**GNAZ (Guanine nucleotide-binding protein G(z) subunit alpha), Homo sapiens [P19086]**

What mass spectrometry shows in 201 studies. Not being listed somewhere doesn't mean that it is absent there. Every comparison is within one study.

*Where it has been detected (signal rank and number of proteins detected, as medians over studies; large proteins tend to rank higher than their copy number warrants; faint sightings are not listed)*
* temporal cortex | #300 of 4800 (2 studies, 240 to 360)
* premotor cortex | #350 of 3700 (1 study)
* CA1 region of hippocampus | #540 of 5300 (1 study)
* blood platelets | #390 of 2600 (4 studies, 330 to 800)
* hippocampal graft (Homo sapiens with Mus musculus) | #680 of 7600 (1 study)
* cerebellum | #470 of 3700 (5 studies, 320 to 900)
* prefrontal cortex | #550 of 5000 (2 studies, 540 to 560)
* platelets | #450 of 3100 (7 studies, 340 to 920)
* occipital cortex | #510 of 3800 (1 study)
* entorhinal cortex | #580 of 4800 (1 study)
* parietal cortex | #520 of 3700 (1 study)
* perirhinal cortex | #660 of 4900 (1 study)
* temporal lobe | #600 of 3800 (1 study)
* iPSC-derived neurons | #900 of 6900 (5 studies, 600 to 2800)
* brainstem | #740 of 4000 (1 study)
* iPSC-derived dopaminergic neurons | #1100 of 8800 (1 study)
* frontal cortex | #730 of 3700 (5 studies, 580 to 1700)
* cerebral cortex | #900 of 5500 (5 studies, 630 to 1200)
* substantia nigra | #700 of 3200 (4 studies, 500 to 760)
* olfactory bulb | #700 of 3000 (2 studies, 590 to 810)
* brain | #920 of 4700 (5 studies, 490 to 1200)
* Purkinje cells | #810 of 3400 (1 study)
* middle temporal gyrus | #800 of 3200 (1 study)
* glioblastoma | #1300 of 8300 (2 studies, 1100 to 1500)
* high-grade glioma | #850 of 3500 (2 studies, 390 to 1300)
* hippocampus | #940 of 4100 (4 studies, 670 to 1900)
* sensorimotor cortex | #860 of 3200 (1 study)
* pancreatic islets | #1300 of 6900 (1 study)
* retina | #1000 of 4100 (2 studies, 790 to 1200)
* occipital artery | #1000 of 4200 (1 study)
* motor cortex | #890 of 3000 (1 study)
* medulla oblongata | #890 of 2900 (1 study)
* dentate gyrus | #1200 of 4900 (1 study)
* trigeminal ganglion | #850 of 2300 (1 study)
* white matter | #820 of 2000 (6 studies, 630 to 1000)
* amygdala | #770 of 1700 (1 study)
* peripheral blood mononuclear cells | #1500 of 6300 (3 studies, 1300 to 3900)
* medulloblastoma tumor | #1700 of 8300 (1 study)
* cerebellar cortex | #770 of 1500 (1 study)
* retinal pigment epithelium | #1700 of 7100 (1 study)
* induced neurons | #1600 of 5900 (5 studies, 900 to 3900)
* thrombus | #780 of 1200 (1 study)
* medulloblastoma | #2000 of 7700 (2 studies, 1700 to 2300)
* craniopharyngioma | #1400 of 3600 (1 study)
* iPSC-derived neural cells | #2200 of 8300 (1 study)
* iPSC-derived midbrain dopaminergic neurons | #2200 of 6800 (2 studies, 1800 to 2500)
* midbrain organoids | #1300 of 2500 (1 study)
* cortical organoids | #1900 of 4900 (4 studies, 1500 to 2400)
* cerebral organoids | #2200 of 6500 (6 studies, 1800 to 3100)
* iPSC-derived cortical neurons | #2100 of 5500 (2 studies, 740 to 3500)
* blood | #1700 of 3400 (1 study)
* temporal artery | #1900 of 4200 (1 study)
* glioblastoma tumor | #1700 of 3100 (1 study)
* iPSC-derived neuronal cells | #2700 of 7600 (1 study)
* meninges | #1500 of 2400 (1 study)
* pancreatic neuroendocrine neoplasm | #2900 of 7000 (1 study)
* iPSC-derived retinal pigment epithelium | #3000 of 7600 (1 study)
* telencephalic organoids | #2800 of 5900 (1 study)
* HAP1 cells | #3400 of 8600 (3 studies, 1500 to 5900)
* neurons | #3000 of 5800 (1 study)
* double-positive cells | #3200 of 5800 (1 study)
* SEM cells | #3800 of 8100 (1 study)
* brain organoids (Homo sapiens with Oropouche virus) | #3000 of 5200 (1 study)
* skin tumor | #3500 of 6500 (1 study)
* adrenal gland | #3700 of 6900 (2 studies, 3500 to 3900)
* NCI-H660 cells | #4500 of 9500 (1 study)
* iPSC-derived midbrain progenitor cells | #3800 of 6700 (1 study)
* blastocyst | #3600 of 5800 (1 study)
* differentiated neural progenitor cells | #3700 of 5900 (1 study)
* HepG2 cells | #4600 of 7900 (6 studies, 3000 to 5600)
* HEK293T cells | #4700 of 8300 (2 studies, 4700 to 4800)
* neural progenitor cells | #4200 of 6500 (2 studies, 3400 to 5100)
* prostate cancer cells | #4800 of 8400 (2 studies, 3600 to 6100)
* MV4-11 cells | #4600 of 7400 (1 study)
* SH-SY5Y cells | #4700 of 7500 (7 studies, 3900 to 6200)
* HEK293 cells | #5200 of 8400 (4 studies, 4700 to 5700)
* thoracic aorta | #4700 of 6800 (1 study)
* COR-L24 cells | #5300 of 8500 (1 study)
* breast | #4900 of 7300 (1 study)
* T-REx-293 cells | #5600 of 8900 (1 study)
* D283 Med cells | #5900 of 9600 (1 study)
* Merkel cell carcinoma xenograft tumor (Homo sapiens with Mus musculus) | #6400 of 11000 (1 study)
* KCNR cells | #5800 of 8700 (1 study)
* MAST109 cells | #5900 of 8700 (1 study)
* MCF7 cells | #6000 of 8900 (1 study)
* Mast97 cells | #6000 of 8700 (1 study)
* PC-3 cells | #6100 of 9000 (1 study)
* lung | #6000 of 8800 (1 study)
* iPSC-derived cardiomyocytes | #7600 of 11000 (1 study)

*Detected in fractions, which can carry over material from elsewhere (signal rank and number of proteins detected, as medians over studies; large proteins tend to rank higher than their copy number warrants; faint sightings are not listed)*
* frontal cortex, sarkosyl-insoluble fraction | #140 of 2100 (1 study)
* angular gyrus, sarkosyl-insoluble fraction | #340 of 7500 (1 study)
* angular gyrus, Sarkosyl-soluble fraction | #270 of 4000 (1 study)
* platelets, extracellular vesicles | #160 of 810 (1 study)
* cerebral cortex, synaptoneurosomes | #450 of 5400 (1 study)
* cerebral cortex, insoluble fraction | #230 of 1200 (1 study)
* brain white matter, myelin | #470 of 4600 (1 study)
* NB-EBC1 cells, plasma membrane | #520 of 5000 (1 study)
* blood plasma, extracellular vesicles | #350 of 2200 (4 studies, 240 to 460)
* brain, extracellular vesicles | #400 of 2400 (2 studies, 250 to 550)
* neuroblastoma xenograft, plasma membrane | #530 of 4300 (1 study)
* cerebral cortex, synaptosomes | #250 of 840 (1 study)
* spinal cord, synaptoneurosomes | #640 of 5500 (1 study)
* cerebral cortex, sarkosyl-insoluble fraction | #400 of 1800 (1 study)
* urine, extracellular vesicles | #390 of 1700 (1 study)
* brain, extracellular matrix | #370 of 1200 (1 study)
* middle frontal gyrus, membranes | #440 of 1700 (1 study)
* retinal pigment epithelium, mitochondria-enriched fraction | #690 of 4100 (1 study)
* NBL-S cells, plasma membrane | #860 of 4800 (1 study)
* fetal cortex cerebroids, insoluble extracellular matrix fraction | #740 of 2500 (1 study)
* white matter, extracellular vesicles | #880 of 3500 (1 study)
* Kelly cells, plasma membrane | #870 of 3400 (1 study)
* SK-N-BE(2)-C cells, plasma membrane | #1100 of 4900 (1 study)
* LAPC-4 cells, extracellular vesicles | #1200 of 5600 (1 study)
* SH-SY5Y cells, plasma membrane | #1200 of 4600 (1 study)
* retina, RIPA buffer extract | #1300 of 4600 (1 study)
* cerebral cortex, microvessels | #1600 of 6100 (1 study)
* A549 cells, late endosomes (Homo sapiens with Influenza A virus) | #2000 of 7200 (1 study)
* A549 cells, early endosomes (Homo sapiens with Influenza A virus) | #2200 of 7400 (1 study)

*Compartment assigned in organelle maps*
* plasma membrane | U2OS cells, HCC827 cells, HEK293 cells, iNeurons

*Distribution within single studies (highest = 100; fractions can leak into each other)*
* HCC2157 cells 100, HCC1599 cells 51, BT-549 cells 50, HCC1937 cells 35, down to MDA-MB-231 cells 30
* COG-LL-402h cells 100, ALL-PO cells 72, 380 cells 70, COG-LL-355h cells 54, down to LC4-1 cells 11

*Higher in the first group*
* extracellular vesicles isolated from human amniotic fluid; term vs second trimester gestation: 4.2x (n=6)
* human cerebral organoids derived from stem cells; day 70 vs day 0 of differentiation: 1.8x (n=4)
* human cerebral organoids derived from stem cells; day 120 vs day 0 of differentiation: 1.8x (n=4)
* 10-week cortical organoids differentiated from human induced pluripotent stem cells vs human induced pluripotent stem cells (UCLiOO017-A-1 line); cortical organoids (IDMA medium) vs undifferentiated iPSCs: quantified only in IDMA organoid (n=3)
* 10-week cortical organoids differentiated from human induced pluripotent stem cells vs human induced pluripotent stem cells (UCLiOO017-A-1 line); cortical organoids (BrainPhys medium) vs undifferentiated iPSCs: quantified only in BrainPhys organoid (n=3)
* human neural stem cells differentiated in culture for 14 days vs human neural stem cells in culture; 14 days of differentiation (PBS) vs undifferentiated: 7.6x (n=3)
* embryoid bodies differentiated from human H9 embryonic stem cells vs human H9 embryonic stem cells; embryoid body differentiation vs undifferentiated stem cells: 1.3x (n=3)
* human HEK293T cells; chronic heat stress 39 °C for 4 days vs 37 °C, Hsp90β knockout: 2x (n=3)
* extracellular vesicles from human HEK-293T cells; TSPAN2 overexpression vs CD63 overexpression: 1.6x (n=3)
* human hiPSC-derived Ngn2-induced neurons vs human hiPSCs; Ngn2-induced neurons (18 days) vs hiPSCs: 110x (n=2)
* H9 human embryonic stem cells differentiating into induced neurons by NGN2 induction; day 1 vs day 0 of neuronal differentiation: 1.8x (n=2)
* H9 human embryonic stem cells differentiating into induced neurons by NGN2 induction; day 2 vs day 0 of neuronal differentiation: 4.8x (n=2)
* H9 human embryonic stem cells differentiating into induced neurons by NGN2 induction; day 4 vs day 0 of neuronal differentiation: 5.6x (n=2)
* H9 human embryonic stem cells differentiating into induced neurons by NGN2 induction; day 6 vs day 0 of neuronal differentiation: 7.6x (n=2); this study has 3 more such comparisons
* human iPSC-derived NGN2-induced glial-free excitatory neurons (igNeurons) differentiated from iPSCs; day 15 vs day 9 of differentiation: 1.7x (n=3)
* human iPSC-derived cells carrying doxycycline-inducible NGN2, cultured feeder-free; day 7 of neuronal induction vs undifferentiated iPSCs: quantified only in Day 7 neurons (n=3)
* human iPSC-derived cells carrying doxycycline-inducible NGN2, cultured feeder-free; day 14 of neuronal induction vs undifferentiated iPSCs: quantified only in Day 14 neurons (n=3)
* human KOLF2.1J iPSCs differentiated into neurons in culture; day 3 of neuronal differentiation vs undifferentiated iPSCs: 9.7x (n=5)
* human KOLF2.1J iPSCs differentiated into neurons in culture; day 7 of neuronal differentiation vs undifferentiated iPSCs: 39x (n=5)
* human KOLF2.1J iPSCs differentiated into neurons in culture; day 10 of neuronal differentiation vs undifferentiated iPSCs: 43x (n=5)
* human KOLF2.1J iPSCs differentiated into neurons in culture; day 14 of neuronal differentiation vs undifferentiated iPSCs: 62x (n=5); this study has 2 more such comparisons
* human NGN3-inducible iPSC-derived neurons (NGN3m line) differentiated in culture; day 5 vs day 3 of doxycycline-induced NGN3 differentiation: quantified only in Day 5 (n=3)
* human LUHMES cells differentiated towards neurons in culture; day 15 of differentiation vs day 0, wild type: quantified only in WT day 15 (n=3)
* early-stage non-small cell lung cancer tumours; large cell neuroendocrine carcinoma vs adenocarcinoma: 2.3x (n=10)
* human OCI-Ly8 diffuse large B cell lymphoma cells; DOT1L inhibitor plus EZH2 inhibitor vs DMSO: 2.9x (n=4)
* human ReNcell neural stem cells differentiated into neurons; day 3 vs day 0 of neuronal induction, 2D culture: 2.3x (n=2)
* human ReNcell neural stem cells differentiated into neurons; day 8 vs day 0 of neuronal induction, 2D culture: 3.2x (n=2)
* human ReNcell neural stem cells differentiated into neurons; day 18 vs day 0 of neuronal induction, 2D culture: 3.1x (n=2)
* human ReNcell neural stem cells differentiated into neurons; day 3 vs day 0 of neuronal induction, 3D culture: 1.7x (n=2); this study has 2 more such comparisons
* human SEM B-cell acute lymphoblastic leukemia cells carrying an auxin-inducible degron on CTCF; CTCF degradation by IAA (48 h) vs untreated: 1.5x (n=3)
* human SH-SY5Y neuroblastoma cells; retinoic acid (7 days) vs vehicle: quantified only in RA 7 d (n=3)
* human SH-SY5Y neuroblastoma cells; differentiated vs undifferentiated, wild type: 3.1x (n=3)
* human SH-SY5Y neuroblastoma cells; retinoic acid in 10% FBS for 6 days vs undifferentiated: 3.1x (n=3)
* human SH-SY5Y neuroblastoma cells; retinoic acid in 3% FBS for 6 days vs undifferentiated: 3.2x (n=3)
* human SW620 colorectal adenocarcinoma cells; Pladienolide B (1.5 nM, 48 h) vs untreated: 1.3x (n=3)
* intact dorsal forebrain-enriched telencephalic organoids grown from human H9 embryonic stem cells; day 90 vs day 60: 1.5x (n=3)
* tissue-engineered human veins; reconditioning with whole blood vs decellularized: 1.7x (n=15)

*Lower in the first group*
* large extracellular vesicles isolated from blood plasma of healthy adults; 7 days storage vs immediate processing, citrate tube: 4.8x (n=3)
* brain tissue from human donors; c9+FTLD-TDP vs healthy control: 2.1x (n=10)
* surgically resected breast tissue from patients with triple-negative breast cancer; triple-negative breast tumor vs matched adjacent non-tumor tissue: 3.6x (n=9)
* human HEK293 cells; COX6B1 knockout vs wild type: quantified only in Wild type (n=3)
* human HEK293T cells; NDUFAF1 knockout vs wild type: 3.8x (n=3)
* human H9 embryonic stem cell-derived induced neurons at day 12 of differentiation; FAM134C-GFP rescue vs double knockout without rescue: 1.3x (n=3)
* small extracellular vesicles from the supernatant of human iPSC-derived astrocytes; TNFα and IL-1β stimulation (14 days) vs unstimulated: 2.1x (n=5)
* human iPSC-derived endothelial cells vs human induced pluripotent stem cells; iPSC-derived endothelial cells (day 21) vs undifferentiated iPSCs: quantified only in iPSC (n=3)
* human Ff-I01 iPSCs differentiated into hepatocyte-like cells in 2D culture; day 11 of differentiation vs day 0 iPSCs: 2.4x (n=3)
* human Ff-I01 iPSCs differentiated into hepatocyte-like cells in 2D culture; day 13 of differentiation vs day 0 iPSCs: 3.2x (n=3)
* human Ff-I01 iPSCs differentiated into hepatocyte-like cells in 2D culture; day 21 of differentiation vs day 0 iPSCs: 3.5x (n=3)
* human pancreatic ductal adenocarcinoma cells; JWJ-01-306 (5 days) vs DMSO: 1.6x (n=3)
* human induced pluripotent stem cell-derived retinal pigment epithelium monolayers; 12 h after enzymatic dissociation vs undissociated monolayer: 1.4x (n=3)
* human induced pluripotent stem cell-derived retinal pigment epithelium monolayers; 48 h after enzymatic dissociation vs undissociated monolayer: 1.8x (n=3)

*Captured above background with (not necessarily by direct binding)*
* anti-HA pull-downs from human A549 cells expressing HA-tagged viral proteins; HA-SARS-CoV NSP6 pull-down vs control pull-down: quantified only in SARS NSP6 (n=4)
* biotinylated DNA pull-downs from nuclear extracts of human glioblastoma stem cells; IQGAP3 promoter region 1 DNA pull-down vs control pull-down: quantified only in promoter region 1 (n=2)
* biotinylated DNA pull-downs from nuclear extracts of human glioblastoma stem cells; IQGAP3 promoter region 2 DNA pull-down vs control pull-down: quantified only in promoter region 2 (n=2)
* acyl-biotin exchange pull-downs from human HEK293T cells; with hydroxylamine vs without hydroxylamine: quantified only in with hydroxylamine (n=2)
* streptavidin pull-downs of biotinylated proteins from human HEK293 T-REx cells expressing miniTurboID-V5; PRICKLE3 miniTurboID vs miniTurboID alone: quantified only in PRICKLE3 bait (n=5)
* anti-AAK1 immunoprecipitates from human hTERT RPE1 cells; anti-AAK1 IP from wild-type vs AAK1 knockout cells: quantified only in wild-type IP (n=4)

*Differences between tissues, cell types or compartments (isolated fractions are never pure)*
* Homo sapiens; primary adipocytes vs stromal vascular fraction: 2x lower (n=7)
* extracellular vesicles isolated by density gradient from postmortem brain tissue of individuals with Alzheimer's disease; density fraction 4 (endo-lysosomal-enriched EVs) vs fraction 1 (plasma membrane-enriched EVs): 3.2x higher (n=8)
* extracellular vesicles isolated by density gradient from postmortem brain tissue of individuals with Alzheimer's disease; density fraction 8 vs fraction 1: 2.9x higher (n=5)
* cortical brain tissue of healthy adult humans; isolated cerebral vessels vs bulk cortical tissue: 2.4x lower (n=4)
* Homo sapiens foreskin fibroblasts; nuclear vs cytoplasmic fraction, mock-infected: quantified only in Nucleus mock (n=3)
* human neural stem cells; nucleus vs cytosol: 1.8x higher (n=4)
* Homo sapiens; hSYN1::dTomato+ neurons vs SOX2::EGFP+ progenitors at day 120: 1.4x higher (n=3)
* Homo sapiens; islets vs exocrine tissue, non-pregnant: 8.9x higher (n=6)
* Homo sapiens; whole adipose tissue vs stromal vascular fraction: 1.8x lower (n=7)
* laser-microdissected formalin-fixed post-mortem human brain tissue; white matter vs cortex in control brain: 1.9x lower (n=3)